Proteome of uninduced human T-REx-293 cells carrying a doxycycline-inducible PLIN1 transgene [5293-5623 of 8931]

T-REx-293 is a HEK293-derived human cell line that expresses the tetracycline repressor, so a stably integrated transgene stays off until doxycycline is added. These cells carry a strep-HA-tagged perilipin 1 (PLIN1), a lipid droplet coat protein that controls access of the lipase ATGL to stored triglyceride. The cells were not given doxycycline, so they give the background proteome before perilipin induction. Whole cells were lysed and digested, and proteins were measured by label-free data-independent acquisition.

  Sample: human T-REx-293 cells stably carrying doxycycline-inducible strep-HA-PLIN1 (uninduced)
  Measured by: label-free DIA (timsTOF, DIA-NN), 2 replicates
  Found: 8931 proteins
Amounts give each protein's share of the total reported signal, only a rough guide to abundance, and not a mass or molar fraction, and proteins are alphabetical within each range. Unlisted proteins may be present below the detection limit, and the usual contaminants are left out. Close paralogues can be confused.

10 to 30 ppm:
Gene	Name
ABHD6	Monoacylglycerol lipase ABHD6
ACSF2	Medium-chain acyl-CoA ligase ACSF2, mitochondrial
ACTR8	Actin-related protein 8
ADAM17	Disintegrin and metalloproteinase domain-containing protein 17
ADAMTS1	A disintegrin and metalloproteinase with thrombospondin motifs 1
AFG2B	ATPase family gene 2 protein homolog B
AKTIP	AKT-interacting protein
AMOT	Angiomotin
ANKMY2	Ankyrin repeat and MYND domain-containing protein 2
AP1G2	AP-1 complex subunit gamma-like 2
APBB1	Amyloid beta precursor protein binding family B member 1
APLP2	Amyloid beta precursor like protein 2
APPL2	DCC-interacting protein 13-beta
ARFGEF1	Brefeldin A-inhibited guanine nucleotide-exchange protein 1
ARFRP1	ADP-ribosylation factor-related protein 1
ARHGAP18	Rho GTPase-activating protein 18
ARHGEF12	Rho guanine nucleotide exchange factor 12
ARID3B	AT-rich interactive domain-containing protein 3B
ARMCX5	Armadillo repeat-containing X-linked protein 5
ASB3	Ankyrin repeat and SOCS box protein 3
ATAT1	Alpha-tubulin N-acetyltransferase 1
ATF6B	Cyclic AMP-dependent transcription factor ATF-6 beta
ATL1	Atlastin-1
B3GALNT2	UDP-GalNAc:beta-1,3-N-acetylgalactosaminyltransferase 2
B3GLCT	Beta-1,3-glucosyltransferase
BARD1	BRCA1-associated RING domain protein 1
BBS2	BBSome complex member BBS2
BET1L	BET1-like protein
BIRC5	Baculoviral IAP repeat-containing protein 5
BLOC1S6	Biogenesis of lysosome-related organelles complex 1 subunit 6
BLTP3A	Bridge-like lipid transfer protein family member 3A
BRPF3	Bromodomain and PHD finger-containing protein 3
C17orf75	Protein Njmu-R1
C19orf25	UPF0449 protein C19orf25
C1D	Nuclear nucleic acid-binding protein C1D
C6orf47	Uncharacterized protein C6orf47
CACNA2D1	Voltage-dependent calcium channel subunit alpha-2/delta-1
CAMSAP2	Calmodulin-regulated spectrin-associated protein 2
CAND2	Cullin-associated NEDD8-dissociated protein 2
CARMIL1	F-actin-uncapping protein LRRC16A
CAV2	Caveolin-2
CBLB	E3 ubiquitin-protein ligase CBL-B
CCDC77	Coiled-coil domain-containing protein 77
CCDC88A	Girdin
CCDC91	Coiled-coil domain-containing protein 91
CCDC93	Coiled-coil domain-containing protein 93
CCM2	Cerebral cavernous malformations 2 protein
CCNL2	Cyclin-L2
CD55	Complement decay-accelerating factor
CENPC	Centromere protein C
CEP104	Centrosomal protein of 104 kDa
CEP135	Centrosomal protein of 135 kDa
CHCHD6	MICOS complex subunit MIC25
CHEK2	Serine/threonine-protein kinase Chk2
CLCN7	H(+)/Cl(-) exchange transporter 7
CLK2	Dual specificity protein kinase CLK2
CLN8	Protein CLN8
CLSPN	Claspin
CNTN1	Contactin-1
COCH	Cochlin
COG1	Conserved oligomeric Golgi complex subunit 1
COG8	Conserved oligomeric Golgi complex subunit 8
COL4A2	Collagen alpha-2(IV) chain
COMMD1	COMM domain-containing protein 1
COMMD8	COMM domain-containing protein 8
CPAP	Centrosomal P4.1-associated protein
DCAF6	DDB1- and CUL4-associated factor 6
DEF6	Differentially expressed in FDCP 6 homolog
DENND4A	C-myc promoter-binding protein
DENND6A	Protein DENND6A
DERPC	Decreased expression in renal and prostate cancer protein
DHRS11	Dehydrogenase/reductase SDR family member 11
DMAC2L	ATP synthase subunit s, mitochondrial
DNAJB4	DnaJ homolog subfamily B member 4
DNAJC30	DnaJ homolog subfamily C member 30, mitochondrial
DOCK4	Dedicator of cytokinesis protein 4
DOCK6	Dedicator of cytokinesis protein 6
DSC2	Desmocollin-2
DSCAML1	Cell adhesion molecule DSCAML1
DSE	Dermatan-sulfate epimerase
DTNBP1	Dysbindin
E2F3	Transcription factor E2F3
EAPP	E2F-associated phosphoprotein
EEFSEC	Selenocysteine-specific elongation factor
ELP6	Elongator complex protein 6
EMB	Embigin
EML2	Echinoderm microtubule-associated protein-like 2
ENGASE	Cytosolic endo-beta-N-acetylglucosaminidase
EPHB3/EPHB4	Ephrin type-B receptor 3
EPM2AIP1	EPM2A-interacting protein 1
ERAP2	Endoplasmic reticulum aminopeptidase 2
ERCC1	DNA excision repair protein ERCC-1
ETHE1	Persulfide dioxygenase ETHE1, mitochondrial
EVPL	Envoplakin
EXT2	Exostosin-2
FAM204A	Protein FAM204A
FAM76B	Protein FAM76B
FASTKD1	FAST kinase domain-containing protein 1, mitochondrial
FEM1B	Protein fem-1 homolog B
FLYWCH2	FLYWCH family member 2
FMNL2	Formin-like protein 2
FOXO3	Forkhead box protein O3
FRMD8	FERM domain-containing protein 8
FSD1	Fibronectin type III and SPRY domain-containing protein 1
FYCO1	FYVE and coiled-coil domain-containing protein 1
GALNT11	Polypeptide N-acetylgalactosaminyltransferase 11
GCA	Grancalcin
GDA	Guanine deaminase
GGA2	ADP-ribosylation factor-binding protein GGA2
GGA3	ADP-ribosylation factor-binding protein GGA3
GGPS1	Geranylgeranyl pyrophosphate synthase
GGT7	Glutathione hydrolase 7
GIT2	ARF GTPase-activating protein GIT2
GNB1L	Guanine nucleotide-binding protein subunit beta-like protein 1
GNPTAB	N-acetylglucosamine-1-phosphotransferase subunits alpha/beta
GPAM	Glycerol-3-phosphate acyltransferase 1, mitochondrial
GPBP1	Vasculin
GTPBP6	Putative GTP-binding protein 6
GTPBP8	GTP-binding protein 8
HDAC6	Protein deacetylase HDAC6
HDAC8	Histone deacetylase 8
HELB	DNA helicase B
HOMER1	Homer protein homolog 1
HOXA13	Homeobox protein Hox-A13
HYCC1	Hyccin
IBTK	Inhibitor of Bruton tyrosine kinase
INPP1	Inositol polyphosphate 1-phosphatase
INPP5B	Type II inositol 1,4,5-trisphosphate 5-phosphatase
INPP5K	Inositol polyphosphate 5-phosphatase K
IQCB1	IQ calmodulin-binding motif-containing protein 1
ITSN2	Intersectin-2
JAM3	Junctional adhesion molecule C
KANSL1	KAT8 regulatory NSL complex subunit 1
KAT5	Histone acetyltransferase KAT5
KATNB1	Katanin p80 WD40 repeat-containing subunit B1
KDM5B	Lysine-specific demethylase 5B
KIAA0319L	Dyslexia-associated protein KIAA0319-like protein
KIF1B	Kinesin-like protein KIF1B
KIF5C	Kinesin heavy chain isoform 5C
KLHL42	Kelch-like protein 42
KTI12	Protein KTI12 homolog
L3HYPDH	Trans-3-hydroxy-L-proline dehydratase
L3MBTL2	Lethal(3)malignant brain tumor-like protein 2
LMBRD2	G-protein coupled receptor-associated protein LMBRD2
LONP2	Lon protease homolog 2, peroxisomal
LONRF2	LON peptidase N-terminal domain and RING finger protein 2
LRFN1	Leucine-rich repeat and fibronectin type III domain-containing protein 1
LRP11	Low-density lipoprotein receptor-related protein 11
LRP2	Low-density lipoprotein receptor-related protein 2
MAD2L2	Mitotic spindle assembly checkpoint protein MAD2B
MAF1	Repressor of RNA polymerase III transcription MAF1 homolog
MAGED1	Melanoma-associated antigen D1
MALSU1	Mitochondrial assembly of ribosomal large subunit protein 1
MANEA	Glycoprotein endo-alpha-1,2-mannosidase
MBNL1	Muscleblind-like protein 1
MCL1	Induced myeloid leukemia cell differentiation protein Mcl-1
MCUR1	Mitochondrial calcium uniporter regulator 1
MED17	Mediator of RNA polymerase II transcription subunit 17
MELK	Maternal embryonic leucine zipper kinase
METTL14	N(6)-adenosine-methyltransferase non-catalytic subunit METTL14
METTL16	RNA N(6)-adenosine-methyltransferase METTL16
MFAP3	Microfibril-associated glycoprotein 3
MGAT2	Alpha-1,6-mannosyl-glycoprotein 2-beta-N-acetylglucosaminyltransferase
MICALL1	MICAL-like protein 1
MOB2	MOB kinase activator 2
MOCOS	Molybdenum cofactor sulfurase
MON1B	Vacuolar fusion protein MON1 homolog B
MRPL52	Large ribosomal subunit protein mL52
MSL1	Male-specific lethal 1 homolog
MSRA	Mitochondrial peptide methionine sulfoxide reductase
MSRB2	Methionine-R-sulfoxide reductase B2, mitochondrial
MUL1	Mitochondrial ubiquitin ligase activator of NFKB 1
MXRA7	Matrix-remodeling-associated protein 7
MYL6B	Myosin light chain 6B
MYO19	Unconventional myosin-XIX
MYO5A	Unconventional myosin-Va
NCOA4	Nuclear receptor coactivator 4
NDEL1	Nuclear distribution protein nudE-like 1
NDUFA3	NADH dehydrogenase [ubiquinone] 1 alpha subcomplex subunit 3
NECTIN2	Nectin-2
NEDD4	E3 ubiquitin-protein ligase NEDD4
NFIC	Nuclear factor 1 C-type
NFKB1	Nuclear factor NF-kappa-B p105 subunit
NFKB2	Nuclear factor NF-kappa-B p100 subunit
NGLY1	Peptide-N(4)-(N-acetyl-beta-glucosaminyl)asparagine amidase
NKIRAS2	NF-kappa-B inhibitor-interacting Ras-like protein 2
NOS1AP	Carboxyl-terminal PDZ ligand of neuronal nitric oxide synthase protein
NPR3	Atrial natriuretic peptide receptor 3
NSL1	Kinetochore-associated protein NSL1 homolog
NT5C	5'(3')-deoxyribonucleotidase, cytosolic type
OARD1	ADP-ribose glycohydrolase OARD1
OCM2/OCM	Oncomodulin-2
OSBPL2	Oxysterol-binding protein-related protein 2
OSBPL3	Oxysterol-binding protein-related protein 3
OSTC	Oligosaccharyltransferase complex subunit OSTC
OSTM1	Osteopetrosis-associated transmembrane protein 1
PAGR1	PAXIP1-associated glutamate-rich protein 1
PANK2	Pantothenate kinase 2, mitochondrial
PARD6B	Partitioning defective 6 homolog beta
PARP4	Protein mono-ADP-ribosyltransferase PARP4
PBX1/PBX2	Pre-B-cell leukemia transcription factor 1
PBXIP1	Pre-B-cell leukemia transcription factor-interacting protein 1
PDE9A	High affinity cGMP-specific 3',5'-cyclic phosphodiesterase 9A
PDPK1	3-phosphoinositide-dependent protein kinase 1
PEX1	Peroxisomal ATPase PEX1
PEX5	Peroxisomal targeting signal 1 receptor
PHACTR4	Phosphatase and actin regulator 4
PHF21A	PHD finger protein 21A
PHKB	Phosphorylase b kinase regulatory subunit beta
PIK3R1	Phosphatidylinositol 3-kinase regulatory subunit alpha
PIP4P1	Type 1 phosphatidylinositol 4,5-bisphosphate 4-phosphatase
PLA2G15	Lysosomal phospholipase A and acyltransferase
PLEKHA1	Pleckstrin homology domain-containing family A member 1
PLSCR1	Phospholipid scramblase 1
PMF1	Polyamine-modulated factor 1
POC5	Centrosomal protein POC5
POLE2	DNA polymerase epsilon subunit 2
POLG2	DNA polymerase subunit gamma-2
POLL	DNA polymerase lambda
POLR2J	DNA-directed RNA polymerase II subunit RPB11-a
POLR3G	DNA-directed RNA polymerase III subunit RPC7
POLR3H	DNA-directed RNA polymerase III subunit RPC8
POMP	Proteasome maturation protein
POU3F2	POU domain, class 3, transcription factor 2
PPP1R12B	Protein phosphatase 1 regulatory subunit 12B
PPP6R2	Serine/threonine-protein phosphatase 6 regulatory subunit 2
PRXL2C	Peroxiredoxin-like 2C
PTP4A1	Protein tyrosine phosphatase type IVA 1
PUDP	Pseudouridine-5'-phosphatase
PUS7L	Pseudouridylate synthase PUS7L
QPRT	Nicotinate-nucleotide pyrophosphorylase [carboxylating]
QSER1	Glutamine and serine-rich protein 1
RAD51	DNA repair protein RAD51 homolog 1
RAD51AP1	RAD51-associated protein 1
RAD54L2	Helicase ARIP4
RAP1GAP	Rap1 GTPase-activating protein 1
RB1CC1	RB1-inducible coiled-coil protein 1
RCE1	CAAX prenyl protease 2
REEP6	Receptor expression-enhancing protein 6
RFK	Riboflavin kinase
RFX5	DNA-binding protein RFX5
RGPD5	RANBP2-like and GRIP domain-containing protein 5/6
RINT1	RAD50-interacting protein 1
RLF	Zinc finger protein Rlf
RMI1	RecQ-mediated genome instability protein 1
RMND5B/RMND5A	E3 ubiquitin-protein transferase RMND5B
RNF25	E3 ubiquitin-protein ligase RNF25
ROMO1	Reactive oxygen species modulator 1
RPP40	Ribonuclease P protein subunit p40
RUFY2	RUN and FYVE domain-containing protein 2
RUFY3	Protein RUFY3
RUSF1	RUS family member 1
SDC4	Syndecan-4
SDCCAG8	Serologically defined colon cancer antigen 8
SEC14L1	SEC14-like protein 1
SEPTIN3	Neuronal-specific septin-3
SESN1	Sestrin-1
SIAE	Sialate O-acetylesterase
SIL1	Nucleotide exchange factor SIL1
SIMC1	SUMO-interacting motif-containing protein 1
SIN3B	Paired amphipathic helix protein Sin3b
SIPA1	Signal-induced proliferation-associated protein 1
SIRT6	NAD-dependent protein deacylase sirtuin-6
SIX1	Homeobox protein SIX1
SLC12A6	Solute carrier family 12 member 6
SLC35E1	Solute carrier family 35 member E1
SLC41A3	Solute carrier family 41 member 3
SMDT1	Essential MCU regulator, mitochondrial
SMG5	Nonsense-mediated mRNA decay factor SMG5
SMIM26	Small integral membrane protein 26
SMPDL3B	Acid sphingomyelinase-like phosphodiesterase 3b
SP2	Transcription factor Sp2
SPINT2	Kunitz-type protease inhibitor 2
SPTA1	Spectrin alpha chain, erythrocytic 1
STK11IP	Serine/threonine-protein kinase 11-interacting protein
STK38	Serine/threonine-protein kinase 38
STK38L	Serine/threonine-protein kinase 38-like
STX2	Syntaxin-2
SUFU	Suppressor of fused homolog
SYDE1	Rho GTPase-activating protein SYDE1
TADA2B	Transcriptional adapter 2-beta
TADA3	Transcriptional adapter 3
TAF5	Transcription initiation factor TFIID subunit 5
TANC1	Protein TANC1
TDRD3	Tudor domain-containing protein 3
TDRD7	Tudor domain-containing protein 7
THYN1	Thymocyte nuclear protein 1
TIMP1	Metalloproteinase inhibitor 1
TMEM102	Transmembrane protein 102
TMEM128	Transmembrane protein 128
TMEM223	Transmembrane protein 223
TMEM9	Proton-transporting V-type ATPase complex assembly regulator TMEM9
TNFAIP8	Tumor necrosis factor alpha-induced protein 8
TNFRSF10B	Tumor necrosis factor receptor superfamily member 10B
TPMT	Thiopurine S-methyltransferase
TRAPPC1	Trafficking protein particle complex subunit 1
TRAPPC2L	Trafficking protein particle complex subunit 2-like protein
TRIM32	E3 ubiquitin-protein ligase TRIM32
TRIM9	E3 ubiquitin-protein ligase TRIM9
TRIO	Triple functional domain protein
TRUB2	Pseudouridylate synthase TRUB2, mitochondrial
TSC22D2	TSC22 domain family protein 2
TSEN54	tRNA-splicing endonuclease subunit Sen54
TTC13	Tetratricopeptide repeat protein 13
TTC7B	Tetratricopeptide repeat protein 7B
TUBGCP6	Gamma-tubulin complex component 6
TYW1	S-adenosyl-L-methionine-dependent tRNA 4-demethylwyosine synthase TYW1
UAP1L1	UDP-N-acetylhexosamine pyrophosphorylase-like protein 1
UBAC1	Ubiquitin-associated domain-containing protein 1
UBE2J2	Ubiquitin-conjugating enzyme E2 J2
UBN2	Ubinuclein-2
UCK1	Uridine-cytidine kinase 1
VEZT	Vezatin
VPS39	Vam6/Vps39-like protein
WIPF2	WAS/WASL-interacting protein family member 2
WWP2	NEDD4-like E3 ubiquitin-protein ligase WWP2
XYLT2	Xylosyltransferase 2
YAP1	Transcriptional coactivator YAP1
YPEL5	Protein yippee-like 5
ZBTB8OS	Protein archease
ZCCHC7	Zinc finger CCHC domain-containing protein 7
ZFC3H1	Zinc finger C3H1 domain-containing protein
ZNF148	Zinc finger protein 148
ZNF444	Zinc finger protein 444
ZNF567	Zinc finger protein 567
ZNF568	Zinc finger protein 568
ZNF629	Zinc finger protein 629
ZNF800	Zinc finger protein 800
ZNHIT6	Box C/D snoRNA protein 1
ZNRF2	E3 ubiquitin-protein ligase ZNRF2
ZSWIM8	Zinc finger SWIM domain-containing protein 8